## PA4948 – tRNA threonylcarbamoyladenosine biosynthesis protein TsaE in Pseudomonas aeruginosa

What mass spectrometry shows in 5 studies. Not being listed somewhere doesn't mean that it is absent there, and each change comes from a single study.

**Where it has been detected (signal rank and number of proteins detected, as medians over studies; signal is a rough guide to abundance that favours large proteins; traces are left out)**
  cultured cells (Pseudomonas aeruginosa with Pseudomonas phage phiKZ): #1200 of 2700 (1 study)
  cultured cells: #1800 of 3900 (3 studies, 1400 to 2000)

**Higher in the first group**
  oxaborole-resistant mutant 5 vs wild type — Pseudomonas aeruginosa cultured in LB medium to early stationary phase — 2.1× (n=4)
  oxaborole-resistant mutant 7 vs wild type — Pseudomonas aeruginosa cultured in LB medium to early stationary phase — 2.1× (n=4)
  oxaborole-resistant mutant 10 vs wild type — Pseudomonas aeruginosa cultured in LB medium to early stationary phase — 1.8× (n=4)
  oxaborole-resistant mutant 11 vs wild type — Pseudomonas aeruginosa cultured in LB medium to early stationary phase — 2.2× (n=4)